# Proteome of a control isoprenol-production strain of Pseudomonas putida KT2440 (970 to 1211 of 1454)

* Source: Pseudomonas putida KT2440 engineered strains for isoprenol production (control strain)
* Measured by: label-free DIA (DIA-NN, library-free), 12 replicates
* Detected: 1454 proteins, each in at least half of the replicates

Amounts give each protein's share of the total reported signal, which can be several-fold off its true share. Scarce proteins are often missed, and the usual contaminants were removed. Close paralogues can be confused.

970. bioA (Adenosylmethionine-8-amino-7-oxononanoate aminotransferase); 80 ppm
971. yfiH (Purine nucleoside phosphorylase); 79 ppm, found in 9 of 12
972. pntAA (proton-translocating NAD(P)(+) transhydrogenase); 79 ppm, found in 6 of 12
973. ycgM (Isomerase/hydrolase); 79 ppm
974. rimM (Ribosome maturation factor RimM); 79 ppm
975. algC (Phosphomannomutase/phosphoglucomutase); 79 ppm
976. apaG (Protein ApaG); 79 ppm
977. dctD-II (C4-dicarboxylate transport transcriptional regulatory protein); 78 ppm, found in 10 of 12
978. PP_4707 (OsmY-related protein); 78 ppm
979. waaP (Lipopolysaccharide core heptose(I) kinase); 78 ppm, found in 11 of 12
980. PP_4334 (ParA family protein); 77 ppm, found in 11 of 12
981. kgtP (Alpha-ketoglutarate permease); 77 ppm
982. PP_1795 (Uncharacterized protein); 77 ppm, found in 8 of 12
983. yehX (Quaternary amine transport ATP-binding protein); 76 ppm
984. ubiG (Ubiquinone biosynthesis O-methyltransferase); 75 ppm, found in 11 of 12
985. gloB (Hydroxyacylglutathione hydrolase); 75 ppm
986. allE (S-ureidoglycine aminohydrolase); 75 ppm, found in 10 of 12
987. copB-II (Copper resistance protein B); 75 ppm, found in 11 of 12
988. PP_2308 (Acyl-CoA thioesterase II); 75 ppm
989. tam (Trans-aconitate methyltransferase); 75 ppm
990. pdxH (Pyridoxine/pyridoxamine 5'-phosphate oxidase); 75 ppm, found in 10 of 12
991. mdtA (Multidrug efflux transport system-putative membrane fusion protein); 75 ppm, found in 9 of 12
992. PP_4720 (RNA binding protein); 74 ppm
993. PP_0215 (Response regulator); 74 ppm
994. PP_0581 (3-oxoacyl-(Acyl-carrier-protein) reductase); 74 ppm, found in 10 of 12
995. tesB (Acyl-CoA thioesterase II); 74 ppm
996. PP_4393 (Chemotaxis protein); 74 ppm
997. mlaF (Phospholipid ABC transporter ATP-binding subunit); 74 ppm, found in 11 of 12
998. livG (Branched chain amino acid transporter-ATP binding subunit); 73 ppm
999. ubiK (Ubiquinone biosynthesis accessory factor UbiK); 73 ppm, found in 10 of 12
1000. astB (N-succinylarginine dihydrolase); 73 ppm, found in 10 of 12
1001. mrp (Iron-sulfur cluster carrier protein); 72 ppm
1002. gcvT (Aminomethyltransferase); 72 ppm
1003. ftsE (Cell division ATP-binding protein FtsE); 72 ppm, found in 9 of 12
1004. PP_5392 (Beta-propeller fold lactonase family protein); 72 ppm, found in 11 of 12
1005. ptsN (Phosphotransferase system enzyme IIA, regulation of potassium transport); 72 ppm, found in 11 of 12
1006. nagZ (Beta-hexosaminidase); 71 ppm
1007. PP_5538 (ABC transporter, substrate-binding protein); 71 ppm
1008. amiD (N-acetylmuramoyl-L-alanine amidase); 71 ppm
1009. hinT (Aminoacyl-adenylate hydrolase/purine nucleoside phosphoramidase); 71 ppm
1010. PP_5648 (Lipoprotein); 71 ppm
1011. guaD (Guanine deaminase); 70 ppm
1012. PP_4259 (Iron-sulfur cluster-binding protein); 70 ppm
1013. lpdV (Dihydrolipoyl dehydrogenase); 69 ppm
1014. mnmA (tRNA-specific 2-thiouridylase MnmA); 69 ppm, found in 11 of 12
1015. PP_0228 (serine O-acetyltransferase); 68 ppm, found in 7 of 12
1016. sbcD (Nuclease SbcCD subunit D); 68 ppm, found in 11 of 12
1017. apaH (Bis(5'-nucleosyl)-tetraphosphatase, symmetrical); 68 ppm
1018. trxC (Thioredoxin 2); 68 ppm, found in 11 of 12
1019. PP_4628 (Flavodoxin-like domain-containing protein); 67 ppm, found in 8 of 12
1020. PP_4616 (YebG family protein); 67 ppm, found in 11 of 12
1021. PP_4856 (Bacterioferritin); 67 ppm
1022. urtB (Urea ABC transporter); 66 ppm, found in 11 of 12
1023. aacs (Acetoacetyl-coenzyme A synthetase); 66 ppm, found in 10 of 12
1024. miaA (tRNA dimethylallyltransferase); 65 ppm, found in 11 of 12
1025. dacB (D-alanyl-D-alanine carboxypeptidase); 65 ppm
1026. PP_0140 (Mce/MlaD domain-containing protein); 65 ppm
1027. PP_4563 (S1 motif domain-containing protein); 65 ppm, found in 10 of 12
1028. calB (Aldehyde dehydrogenase); 65 ppm
1029. truD (tRNA pseudouridine synthase D); 65 ppm, found in 6 of 12
1030. hmgC (Maleylacetoacetate isomerase); 65 ppm
1031. pip (Proline iminopeptidase); 65 ppm
1032. nhaP2 (K(+)/H(+) antiporter NhaP2); 65 ppm
1033. PP_2356 (histidine kinase); 64 ppm
1034. PP_0914 (GGDEF domain protein); 64 ppm
1035. recN (DNA repair protein RecN); 64 ppm
1036. ampG (Muropeptide permease AmpG); 64 ppm
1037. PP_1372 (AAA+ ATPase domain-containing protein); 63 ppm
1038. queA (S-adenosylmethionine:tRNA ribosyltransferase-isomerase); 63 ppm, found in 11 of 12
1039. dapF (Diaminopimelate epimerase); 63 ppm
1040. glmU (Bifunctional protein GlmU); 63 ppm
1041. puuE (Allantoinase); 63 ppm
1042. ribF (Riboflavin biosynthesis protein); 63 ppm, found in 9 of 12
1043. PP_4923 (Outer membrane efflux protein); 62 ppm, found in 10 of 12
1044. PP_5737 (Uncharacterized protein); 62 ppm
1045. xdhA (Xanthine dehydrogenase subunit XdhA); 61 ppm
1046. PP_5154 (Oxidoreductase, FAD-binding); 61 ppm, found in 11 of 12
1047. betX (Choline / betaine / carnitine ABC transporter-substrate binding protein BetX); 61 ppm
1048. PP_0596 (Omega-amino acid--pyruvate aminotransferase); 61 ppm, found in 8 of 12
1049. rpoE (RNA polymerase sigma factor); 61 ppm, found in 11 of 12
1050. prmA (Ribosomal protein L11 methyltransferase); 60 ppm
1051. darP (Dual-action ribosomal maturation protein DarP); 60 ppm
1052. frmA (alcohol dehydrogenase); 60 ppm
1053. pyrH (Uridylate kinase); 60 ppm, found in 11 of 12
1054. PP_0052 (Beta-lactamase domain protein, putative hydrolase); 59 ppm, found in 9 of 12
1055. PP_4969 (DUF1090 domain-containing protein); 59 ppm, found in 11 of 12
1056. PP_1359 (Membrane protein FxsA); 59 ppm
1057. flhF (Flagellar biosynthesis protein FlhF); 59 ppm
1058. PP_4601 (Transcriptional regulator, LysR family); 59 ppm, found in 9 of 12
1059. fau (5-formyltetrahydrofolate cyclo-ligase); 58 ppm
1060. PP_1503 (DUF4398 domain-containing protein); 58 ppm
1061. PP_1898 (MotA/TolQ/ExbB proton channel family protein); 58 ppm
1062. PP_4315 (Enzyme); 58 ppm
1063. aroQ1 (3-dehydroquinate dehydratase 1); 57 ppm, found in 7 of 12
1064. metF (Methylenetetrahydrofolate reductase); 57 ppm
1065. PP_4364 (Anti-sigma F factor antagonist); 57 ppm
1066. csdA (Probable cysteine desulfurase); 57 ppm, found in 10 of 12
1067. PP_4983 (Tryptophan 2-monooxygenase); 57 ppm, found in 9 of 12
1068. PP_5710 (Lipoprotein); 56 ppm
1069. cheY (Response regulator for chemotactic signal transduction); 56 ppm, found in 10 of 12
1070. PP_3691 (DNA helicase-related protein); 56 ppm, found in 7 of 12
1071. PP_1056 (Iron-chelator utilization protein); 56 ppm, found in 11 of 12
1072. PP_3145 (DUF3313 domain-containing protein); 56 ppm
1073. dnaX (DNA polymerase III subunit gamma/tau); 56 ppm
1074. PP_1087 (Outer membrane protein, OmpA family); 56 ppm
1075. PP_2309 (Terminase); 56 ppm, found in 11 of 12
1076. dut (Deoxyuridine 5'-triphosphate nucleotidohydrolase); 56 ppm, found in 10 of 12
1077. cysE (serine O-acetyltransferase); 55 ppm
1078. elbB (Glyoxalase); 55 ppm
1079. PP_1358 (Heme iron utilization protein); 54 ppm, found in 9 of 12
1080. PP_1207 (HIT domain-containing protein); 54 ppm
1081. flgG (Flagellar basal-body rod protein FlgG); 54 ppm, found in 10 of 12
1082. cpoB (Cell division coordinator CpoB); 54 ppm
1083. eutB (Ethanolamine ammonia-lyase large subunit); 53 ppm, found in 11 of 12
1084. PP_0122 (DUF2782 domain-containing protein); 53 ppm, found in 10 of 12
1085. PP_3491 (3-hydroxyisobutyryl-CoA hydrolase); 53 ppm, found in 10 of 12
1086. PP_1510 (Carboxyvinyl-carboxyphosphonate phosphorylmutase); 53 ppm, found in 9 of 12
1087. cysM (Cysteine synthase); 52 ppm
1088. PP_0797 (DUF2383 domain-containing protein); 52 ppm, found in 11 of 12
1089. ydcS (Polyamine ABC transporter, periplasmic polyamine-binding protein); 52 ppm, found in 7 of 12
1090. PP_2111 (Aerotaxis receptor); 52 ppm
1091. PP_0202 (CBS domain-containing protein); 52 ppm, found in 7 of 12
1092. PP_4910 (Histidine kinase); 52 ppm, found in 11 of 12
1093. PP_0749 (Uncharacterized protein); 51 ppm
1094. panB (3-methyl-2-oxobutanoate hydroxymethyltransferase); 51 ppm, found in 7 of 12
1095. recD (RecBCD enzyme subunit RecD); 51 ppm, found in 6 of 12
1096. PP_3761 (histidine kinase); 51 ppm
1097. PP_3705 (GAF domain-containing protein); 51 ppm, found in 9 of 12
1098. PP_0852 (Transcriptional regulator, Cro/CI family); 51 ppm, found in 11 of 12
1099. PP_4199 (Lipoprotein); 51 ppm, found in 11 of 12
1100. PP_0759 (Peptidase M48 domain-containing protein); 51 ppm
1101. PP_3135 (Glycosyl transferase); 50 ppm
1102. mgtE (Magnesium transporter MgtE); 50 ppm, found in 7 of 12
1103. kdsA2 (2-dehydro-3-deoxyphosphooctonate aldolase 2); 50 ppm, found in 10 of 12
1104. PP_4552 (MaoC-like domain-containing protein); 49 ppm
1105. paxB (Toxin secretion ATP-binding protein); 49 ppm, found in 11 of 12
1106. cyaY (Iron-sulfur cluster assembly protein CyaY); 48 ppm, found in 8 of 12
1107. PP_2081 (Putative phosphoenolpyruvate synthase regulatory protein); 48 ppm, found in 11 of 12
1108. mutM (Formamidopyrimidine-DNA glycosylase); 48 ppm, found in 11 of 12
1109. fadH (2,4-dienoyl-CoA reductase); 48 ppm, found in 10 of 12
1110. lolE (Lipoprotein releasing system, permease protein); 48 ppm
1111. PP_4817 (MaoC domain protein); 48 ppm
1112. PP_2370 (DUF934 domain-containing protein); 47 ppm, found in 10 of 12
1113. PP_1389 (Oxaloacetate decarboxylase); 47 ppm
1114. patD (Medium chain aldehyde dehydrogenase); 47 ppm, found in 10 of 12
1115. thiI (tRNA sulfurtransferase); 47 ppm
1116. PP_0181 (TIGR02647 family protein); 47 ppm, found in 9 of 12
1117. opdC (Histidine-specific outer membrane porin D); 47 ppm
1118. thiE (Thiamine-phosphate synthase); 47 ppm, found in 9 of 12
1119. PP_1202 (Phosphatidylglycerol lysyltransferase); 47 ppm
1120. thiO (Glycine oxidase); 47 ppm, found in 11 of 12
1121. prfA (Peptide chain release factor 1); 46 ppm, found in 11 of 12
1122. hisP (Histidine lysine / arginine / ornithine ABC transporter-ATP binding subunit); 46 ppm
1123. rsgA (Small ribosomal subunit biogenesis GTPase RsgA); 46 ppm, found in 10 of 12
1124. hupA (DNA-binding protein HU-alpha); 45 ppm
1125. trmJ (tRNA (cytidine/uridine-2'-O-)-methyltransferase TrmJ); 45 ppm, found in 10 of 12
1126. amaB (aldehyde dehydrogenase (NAD(+))); 45 ppm
1127. yehW (Osmoprotectant ABC transporter permease subunit); 45 ppm, found in 6 of 12
1128. cumA (Multicopper oxidase); 45 ppm, found in 7 of 12
1129. cheZ (Protein phosphatase CheZ); 45 ppm, found in 11 of 12
1130. mltB (Membrane-bound lytic murein transglycosylase B); 45 ppm, found in 11 of 12
1131. dnaB (Replicative DNA helicase); 45 ppm, found in 8 of 12
1132. lrp (Leucine-responsive regulatory protein); 44 ppm, found in 9 of 12
1133. PP_0693 (Chromosome partitioning protein ParA); 44 ppm, found in 11 of 12
1134. PP_2583 (Acetyltransferase, GNAT family); 44 ppm
1135. PP_4824 (histidine kinase); 44 ppm, found in 11 of 12
1136. PP_4313 (Peptidyl-prolyl cis-trans isomerase); 44 ppm, found in 9 of 12
1137. lpxB (Lipid-A-disaccharide synthase); 44 ppm, found in 10 of 12
1138. nadB (L-aspartate oxidase); 43 ppm
1139. PP_1843 (Mg2+/Co2+ transporter); 43 ppm, found in 8 of 12
1140. PP_2442 (UPF0502 protein PP_2442); 43 ppm, found in 11 of 12
1141. PP_4377 (Flagellin FlaG); 43 ppm, found in 9 of 12
1142. algB (Alginate biosynthesis transcriptional regulatory protein AlgB); 43 ppm, found in 10 of 12
1143. metW (Methionine biosynthesis protein MetW); 43 ppm, found in 8 of 12
1144. PP_2138 (DUF1653 domain-containing protein); 43 ppm, found in 10 of 12
1145. PP_4555 (YCII-related domain-containing protein); 43 ppm, found in 8 of 12
1146. PP_0058 (1-acyl-sn-glycerol-3-phosphate acyltransferase); 43 ppm, found in 8 of 12
1147. aotP (Arginine/ornithine transport ATP-binding protein AotP); 43 ppm, found in 11 of 12
1148. hutC (Histidine utilization repressor); 43 ppm, found in 8 of 12
1149. acd (Short-chain acyl-CoA dehydrogenase); 42 ppm, found in 9 of 12
1150. gpx (Glutathione peroxidase); 42 ppm
1151. PP_3157 (histidinol-phosphatase); 42 ppm, found in 6 of 12
1152. yihS (Aldose-ketose isomerase); 42 ppm
1153. PP_0886 (DUF541 domain-containing protein); 42 ppm
1154. PP_5099 (DUF4426 domain-containing protein); 42 ppm
1155. PP_0288 (Oxalate/formate antiporter); 42 ppm
1156. PP_2528 (O-acetylhomoserine (Thiol)-lyase); 41 ppm, found in 10 of 12
1157. anmK (Anhydro-N-acetylmuramic acid kinase); 41 ppm, found in 10 of 12
1158. PP_3706 (ATP-grasp fold RimK-type domain-containing protein); 41 ppm, found in 11 of 12
1159. cti (Esterified fatty acid cis/trans isomerase); 41 ppm, found in 10 of 12
1160. PP_5551 (Uncharacterized protein); 41 ppm
1161. livF-II (High-affinity branched-chain amino acid transport ATP-binding protein); 41 ppm, found in 11 of 12
1162. mlaE (Intermembrane phospholipid transport system permease protein MlaE); 41 ppm
1163. hisF (Imidazole glycerol phosphate synthase subunit HisF); 40 ppm, found in 11 of 12
1164. motB (Flagellar motor rotation protein); 40 ppm
1165. proC (Pyrroline-5-carboxylate reductase); 40 ppm, found in 8 of 12
1166. PP_4470 (Transcriptional regulator (Arc domain-containing)); 39 ppm, found in 11 of 12
1167. betT-III (Choline/carnitine/betaine transporter BetTC); 38 ppm
1168. PP_0939 (Carbon-nitrogen hydrolase family protein); 38 ppm, found in 10 of 12
1169. PP_2942 (Response regulator); 38 ppm, found in 8 of 12
1170. PP_5365 (Fatty acid methyltransferase); 38 ppm
1171. kdsA1 (2-dehydro-3-deoxyphosphooctonate aldolase 1); 38 ppm
1172. nudE (ADP-sugar pyrophosphorylase); 38 ppm, found in 10 of 12
1173. PP_4799 (Muramoyltetrapeptide carboxypeptidase); 37 ppm, found in 6 of 12
1174. gatC (Aspartyl/glutamyl-tRNA(Asn/Gln) amidotransferase subunit C); 37 ppm, found in 9 of 12
1175. selA (L-seryl-tRNA(Sec) selenium transferase); 37 ppm
1176. PP_1214 (Probable transcriptional regulatory protein PP_1214); 37 ppm
1177. PP_0333 (Putative ATP-dependent zinc protease domain-containing protein); 37 ppm, found in 9 of 12
1178. msbA (ATP-dependent lipid A-core flippase); 37 ppm
1179. visC (Oxidoreductase involved in anerobic synthesis of ubiquinone, FAD/NAD(P)-binding domain); 37 ppm, found in 11 of 12
1180. plpB (NLPA lipoprotein); 37 ppm
1181. PP_5273 (Oxidoreductase); 37 ppm
1182. PP_2791 (Aminoglycoside phosphotransferase); 37 ppm, found in 10 of 12
1183. PP_0938 (TIGR02099 family protein); 37 ppm, found in 9 of 12
1184. PP_3527 (Transcriptional regulator, TetR family); 36 ppm
1185. PP_0165 (GGDEF domain protein); 36 ppm, found in 7 of 12
1186. PP_1644 (NAD(P)H dehydrogenase (Quinone)); 36 ppm, found in 9 of 12
1187. mnmG (tRNA uridine 5-carboxymethylaminomethyl modification enzyme MnmG); 36 ppm
1188. PP_2827 (Alcohol dehydrogenase, zinc-containing); 36 ppm, found in 11 of 12
1189. coaE (Dephospho-CoA kinase); 36 ppm, found in 10 of 12
1190. ubiB (Probable protein kinase UbiB); 36 ppm, found in 10 of 12
1191. PP_2258 (Sensory box protein); 35 ppm, found in 8 of 12
1192. pagL-II (Lipid A deacylase); 35 ppm, found in 8 of 12
1193. PP_4834 (SPFH domain/Band 7 family protein); 35 ppm, found in 11 of 12
1194. PP_5279 ((S)-ureidoglycine aminohydrolase cupin domain-containing protein); 35 ppm, found in 7 of 12
1195. PP_0742 (Renalase); 34 ppm
1196. PP_2628 (Uncharacterized ABC transporter ATP-binding protein HI_1051); 34 ppm, found in 10 of 12
1197. argE (Acetylornithine deacetylase); 34 ppm, found in 8 of 12
1198. PP_3106 (Gp5/Type VI secretion system Vgr protein OB-fold domain-containing protein); 34 ppm
1199. PP_2223 (Uncharacterized protein); 34 ppm, found in 8 of 12
1200. fmt (Methionyl-tRNA formyltransferase); 34 ppm, found in 9 of 12
1201. orn (Oligoribonuclease); 34 ppm, found in 11 of 12
1202. algR (Positive alginate biosynthesis regulatory protein); 34 ppm, found in 10 of 12
1203. PP_5658 (Uncharacterized protein); 34 ppm, found in 9 of 12
1204. ubiH (2-octaprenyl-6-methoxyphenyl hydroxylase); 33 ppm, found in 8 of 12
1205. PP_3404 (AB hydrolase-1 domain-containing protein); 33 ppm, found in 8 of 12
1206. lolC (LolC); 33 ppm, found in 8 of 12
1207. xthA (Exodeoxyribonuclease III / apurinic/apyrimidinic endodeoxyribonuclease VI); 33 ppm, found in 7 of 12
1208. nfuA (Fe/S biogenesis protein NfuA); 33 ppm, found in 8 of 12
1209. PP_3361 (Aminotransferase); 32 ppm, found in 10 of 12
1210. PP_1498 (Lipoprotein); 32 ppm, found in 7 of 12
1211. murG (UDP-N-acetylglucosamine--N-acetylmuramyl-(pentapeptide) pyrophosphoryl-undecaprenol N-acetylglucosamine transferase); 32 ppm, found in 6 of 12